# Protein content of human THP-1 monocytic leukemia cells (rows 1–277 of 4447)

THP-1 is a human cell line from acute monocytic leukemia, widely used as a model of monocytes. Treatments such as phorbol esters and bacterial stimuli push it toward macrophage-like, activated states. Here, proteins from THP-1 cells in several states, including untreated cells, were separated by SDS–PAGE, digested in the gel and analysed by label-free mass spectrometry, and the measurements were pooled into one ranking.

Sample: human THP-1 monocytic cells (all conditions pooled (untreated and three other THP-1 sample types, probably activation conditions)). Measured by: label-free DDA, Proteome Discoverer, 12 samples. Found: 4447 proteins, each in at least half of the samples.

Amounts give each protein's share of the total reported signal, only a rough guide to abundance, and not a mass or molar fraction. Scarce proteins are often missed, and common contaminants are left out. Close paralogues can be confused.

| gene | abundance (%) |
| --- | --- |
| ACTB | 6.2 |
| CAP1 | 4.3 |
| H4C1 | 1.8 |
| EEF1A1 | 1.8 |
| H2AC18 | 1.4 |
| H2BC12 | 1.3 |
| HSP90AB1 | 1.2 |
| ENO1 | 1 |
| H3C1 | 0.93 |
| TUBB4B | 0.83 |
| GAPDH | 0.83 |
| VIM | 0.8 |
| LCP1 | 0.79 |
| PKM | 0.77 |
| MSN | 0.72 |
| HSPA8 | 0.71 |
| ALDOA | 0.71 |
| GSN | 0.69 |
| TUBA1A | 0.68 |
| PPIA | 0.67 |
| LDHB | 0.58 |
| CA2 | 0.55 |
| RPS27A | 0.51 |
| ACTN1 | 0.48 |
| HSPD1 | 0.46 |
| CFL1 | 0.46 |
| PGK1 | 0.45 |
| CLTC | 0.45 |
| ATP5F1A | 0.43 |
| ATP5F1B | 0.43 |
| HNRNPA2B1 | 0.42 |
| P4HB | 0.4 |
| SLC25A6 | 0.39 |
| HNRNPU | 0.39 |
| EEF2 | 0.37 |
| LGALS1 | 0.37 |
| ANXA5 | 0.36 |
| LDHA | 0.35 |
| HSPB1 | 0.34 |
| PFN1 | 0.33 |
| LMNA | 0.33 |
| PRDX1 | 0.32 |
| HSP90AA1 | 0.31 |
| LRRFIP1 | 0.31 |
| CLIC1 | 0.31 |
| MDH2 | 0.31 |
| PRDX6 | 0.3 |
| PDIA3 | 0.3 |
| HSP90B1 | 0.29 |
| ACADM | 0.29 |
| TAGLN2 | 0.29 |
| HSPA5 | 0.28 |
| ITGB2 | 0.28 |
| MYH9 | 0.27 |
| MDH1 | 0.27 |
| IQGAP1 | 0.27 |
| RPS3 | 0.26 |
| GDI2 | 0.26 |
| YWHAE | 0.25 |
| CORO1A | 0.24 |
| HNRNPC | 0.24 |
| RPS9 | 0.24 |
| PPIB | 0.23 |
| LRPPRC | 0.23 |
| H1-3 | 0.23 |
| PGAM1 | 0.22 |
| S100A4 | 0.22 |
| NCL | 0.22 |
| FERMT3 | 0.22 |
| ARPC2 | 0.22 |
| CCT8 | 0.22 |
| ACTR2 | 0.22 |
| ARPC4 | 0.21 |
| ACTR3 | 0.21 |
| HNRNPK | 0.21 |
| PNP | 0.21 |
| GLO1 | 0.21 |
| ACTN4 | 0.2 |
| MACROH2A1 | 0.2 |
| LMNB1 | 0.2 |
| NPM1 | 0.2 |
| VDAC1 | 0.19 |
| HNRNPM | 0.19 |
| GANAB | 0.19 |
| HNRNPD | 0.19 |
| RPL7 | 0.19 |
| CCT3 | 0.18 |
| RPS16 | 0.18 |
| PFKP | 0.18 |
| SAMHD1 | 0.18 |
| RPS3A | 0.18 |
| TLN1 | 0.18 |
| TCP1 | 0.17 |
| YWHAZ | 0.17 |
| ANXA2 | 0.17 |
| EEF1G | 0.17 |
| RACK1 | 0.17 |
| PARP1 | 0.17 |
| RAB1B | 0.17 |
| TALDO1 | 0.17 |
| NME1 | 0.17 |
| TPI1 | 0.17 |
| RPS13 | 0.16 |
| RPL7A | 0.16 |
| RAN | 0.16 |
| DPYSL2 | 0.16 |
| CCT6A | 0.16 |
| H1-5 | 0.16 |
| DHX9 | 0.16 |
| MYL6 | 0.16 |
| RPL4 | 0.16 |
| IDH2 | 0.16 |
| GSTP1 | 0.16 |
| WDR1 | 0.16 |
| GPI | 0.15 |
| RPLP0 | 0.15 |
| CANX | 0.15 |
| CAPG | 0.15 |
| SLC25A3 | 0.15 |
| RPL6 | 0.15 |
| RPS2 | 0.15 |
| FSCN1 | 0.15 |
| PARK7 | 0.15 |
| HSPA9 | 0.15 |
| TUBB | 0.14 |
| UBA1 | 0.14 |
| COTL1 | 0.14 |
| HSPE1 | 0.14 |
| EIF4A1 | 0.14 |
| RPN1 | 0.14 |
| RPSA | 0.14 |
| XRCC5 | 0.14 |
| PDIA6 | 0.13 |
| RPS18 | 0.13 |
| TARS1 | 0.13 |
| CCT7 | 0.13 |
| CAT | 0.13 |
| SYNCRIP | 0.13 |
| ACLY | 0.13 |
| ZMPSTE24 | 0.13 |
| CCT2 | 0.13 |
| ARPC3 | 0.13 |
| PSME1 | 0.13 |
| RPS4X | 0.12 |
| NNT | 0.12 |
| CCT4 | 0.12 |
| CCT5 | 0.12 |
| PYGL | 0.12 |
| SUB1 | 0.12 |
| SFPQ | 0.12 |
| ARPC1B | 0.12 |
| HNRNPH1 | 0.12 |
| ANXA6 | 0.12 |
| RNH1 | 0.12 |
| ARF3 | 0.12 |
| XRCC6 | 0.12 |
| CTPS1 | 0.12 |
| DDX17 | 0.12 |
| STIP1 | 0.11 |
| TUFM | 0.11 |
| HADHA | 0.11 |
| VCP | 0.11 |
| ANPEP | 0.11 |
| VARS1 | 0.11 |
| RPS8 | 0.11 |
| EPRS1 | 0.11 |
| RPL13 | 0.11 |
| MIF | 0.11 |
| RPS11 | 0.11 |
| PRDX3 | 0.11 |
| RPS25 | 0.11 |
| DDX39B | 0.11 |
| RPL3 | 0.11 |
| ANP32A | 0.11 |
| CALR | 0.11 |
| ARHGDIB | 0.11 |
| SLC25A5 | 0.1 |
| HNRNPA1 | 0.1 |
| RPL18 | 0.1 |
| TKT | 0.1 |
| RPLP2 | 0.1 |
| RPS15A | 0.1 |
| ARPC5 | 0.1 |
| RAC1 | 0.1 |
| LAP3 | 0.1 |
| RBBP7 | 0.1 |
| KPNB1 | 0.1 |
| COPA | 0.099 |
| PABPC1 | 0.098 |
| RPL10A | 0.097 |
| GSTO1 | 0.096 |
| CYRIB | 0.095 |
| ANXA4 | 0.095 |
| ESYT1 | 0.094 |
| RPS7 | 0.093 |
| RPS6 | 0.093 |
| PGD | 0.093 |
| MYL12B | 0.092 |
| RAP1A | 0.092 |
| H2BC20P | 0.091 |
| RPL13A | 0.091 |
| RPL12 | 0.09 |
| RAB7A | 0.09 |
| SQOR | 0.09 |
| HADHB | 0.089 |
| EEF1B2 | 0.089 |
| HSPA4 | 0.089 |
| VDAC2 | 0.089 |
| RAC2 | 0.088 |
| DBI | 0.088 |
| PPT1 | 0.088 |
| DECR1 | 0.087 |
| AK2 | 0.086 |
| VDAC3 | 0.085 |
| HYOU1 | 0.085 |
| H3-7 | 0.085 |
| EEF1D | 0.084 |
| ERP29 | 0.084 |
| CS | 0.084 |
| PCBP1 | 0.084 |
| RPL5 | 0.084 |
| GLUD1 | 0.084 |
| PPP2R1A | 0.082 |
| CAPZA1 | 0.082 |
| DDOST | 0.081 |
| PTBP1 | 0.081 |
| GPX1 | 0.081 |
| ATIC | 0.081 |
| IPO5 | 0.08 |
| STAT1 | 0.079 |
| RPL23A | 0.079 |
| PSMA7 | 0.079 |
| RPS10 | 0.077 |
| RPL10 | 0.077 |
| AHCY | 0.077 |
| CES1 | 0.077 |
| RPS20 | 0.077 |
| RPL8 | 0.077 |
| ILF3 | 0.076 |
| HNRNPA3 | 0.076 |
| SHMT2 | 0.075 |
| NSF | 0.074 |
| TPM4 | 0.074 |
| TPP1 | 0.074 |
| RPL24 | 0.074 |
| ATP5PO | 0.073 |
| WARS1 | 0.073 |
| RPS12 | 0.073 |
| H2AC21 | 0.072 |
| RPL18A | 0.072 |
| RPL27 | 0.072 |
| RHOC | 0.072 |
| ANXA1 | 0.072 |
| CLIC4 | 0.071 |
| RAB11B | 0.071 |
| PDCD6IP | 0.07 |
| CAPZB | 0.07 |
| PPP1R18 | 0.07 |
| MYO1F | 0.07 |
| VCL | 0.07 |
| TPM3 | 0.07 |
| PLIN3 | 0.069 |
| PRKDC | 0.069 |
| PSMB1 | 0.069 |
| GNB2 | 0.068 |
| DDB1 | 0.067 |
| TPT1 | 0.067 |
| YARS1 | 0.067 |
| GMFG | 0.066 |
| PDIA4 | 0.066 |
| KHSRP | 0.066 |
| NME2 | 0.065 |
| AHCYL1 | 0.065 |
| APRT | 0.064 |
| PEBP1 | 0.064 |
| DARS1 | 0.063 |
| XPO1 | 0.063 |

Cytoplasmic actin and actin-binding proteins dominate the top of the list, including adenylyl cyclase-associated protein 1, cofilin, profilin, gelsolin and moesin. Core histones, glycolytic enzymes, chaperones and tubulins sit alongside them, as expected for a whole-cell sample. Plastin-2 (LCP1), a leukocyte-specific actin-bundling protein, also ranks high, in keeping with the hematopoietic origin of these cells.